**Bacillus subtilis sucC Succinate--CoA ligase [ADP-forming] subunit beta**

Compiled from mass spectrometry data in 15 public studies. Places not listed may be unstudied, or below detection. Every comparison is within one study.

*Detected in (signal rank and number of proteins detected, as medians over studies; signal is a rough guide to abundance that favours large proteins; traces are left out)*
* pellicle biofilm: no. 20 of 2500 (1 study)
* cultured cells: no. 100 of 1600 (9 studies, middle half 42 to 130)
* spores: no. 330 of 1500 (2 studies, 89 to 570)
* spores and germinating cells: no. 750 of 1500 (1 study)

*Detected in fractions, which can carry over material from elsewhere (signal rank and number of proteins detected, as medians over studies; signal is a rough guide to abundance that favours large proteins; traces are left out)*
* cultured cells, cytosol: no. 34 of 930 (2 studies, 12 to 57)
* cultured cells, soluble fraction: no. 74 of 1700 (1 study)

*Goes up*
* Bacillus subtilis PY79 wild-type cells; 3% ethanol (60 min) vs untreated: 5.6x (n=3)
* Bacillus subtilis PY79 cells with clean deletion of rsbRA-rsbS and all other stressosome components; 3% ethanol (60 min) vs untreated, in stressosome deletion strain: 4.5x (n=3)
* Bacillus subtilis PY79 cells with stop codons in rsbRA and rsbS and deletion of other stressosome components; 3% ethanol (60 min) vs untreated, in rsbRA/rsbS stop-codon strain: 4.7x (n=3)
* Bacillus subtilis cultures grown in LB medium at 37 °C; 60 min at 54 °C vs before heat shock, wild type: 3.6x (n=3)
* Bacillus subtilis 168 cells grown in LB; transition phase vs late exponential phase, wild type: 2.6x (n=4)
* Bacillus subtilis 168 cells grown in LB; transition phase vs late exponential phase, ymcA deletion: 6x (n=4)
* Bacillus subtilis 168 cells grown in LB; transition phase vs late exponential phase, (p)ppGpp0 mutant: 3.3x (n=4)
* Bacillus subtilis 168 cells grown in LB; transition phase vs late exponential phase, (p)ppGpp0 ymcA double mutant: 3x (n=4)

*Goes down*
* Bacillus subtilis cultures grown in LB medium at 37 °C; ymcA deletion vs wild type, 60 min after shift to 54 °C: 2.9x (n=3)
* Bacillus subtilis 168 cells grown in LB; ymcA deletion vs wild type, late exponential phase: 3.2x (n=4)
* Bacillus subtilis 168 cells grown in LB; ymcA deletion vs (p)ppGpp0 parent, late exponential phase: 3.6x (n=4)